C8G (Complement C8 gamma chain), Bos taurus [A0A3Q1ME55]

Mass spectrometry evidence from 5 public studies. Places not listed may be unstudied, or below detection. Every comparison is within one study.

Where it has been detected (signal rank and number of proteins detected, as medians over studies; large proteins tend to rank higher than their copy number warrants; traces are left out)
- blood plasma	rank 110 of 180 (1 study)
- vitreous humor	rank 610 of 1200 (1 study)
- kidney	rank 2900 of 5200 (1 study)

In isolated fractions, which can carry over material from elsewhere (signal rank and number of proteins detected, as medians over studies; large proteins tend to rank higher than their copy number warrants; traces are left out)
- blood serum, filter-retained particles	rank 290 of 1100 (1 study)

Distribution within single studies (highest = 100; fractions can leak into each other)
- ovarian medulla decellularized extracellular matrix 100, ovarian cortex decellularized extracellular matrix 61, endometrium decellularized extracellular matrix 44, oviduct decellularized extracellular matrix 33